# Methanococcus maripaludis Uncharacterized protein (MMP0532)

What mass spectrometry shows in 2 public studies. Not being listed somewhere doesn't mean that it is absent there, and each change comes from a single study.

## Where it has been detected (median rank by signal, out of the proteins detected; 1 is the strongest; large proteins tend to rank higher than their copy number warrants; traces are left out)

- cultured cells  #440 of 730 (1 study)

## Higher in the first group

- HR2 coculture sample 300 vs ancestral coculture — syntrophic coculture of Methanococcus maripaludis and Desulfovibrio vulgaris — 1.8× (n=5)
- HR2 coculture sample 1000 vs ancestral coculture — syntrophic coculture of Methanococcus maripaludis and Desulfovibrio vulgaris — 2.1× (n=5)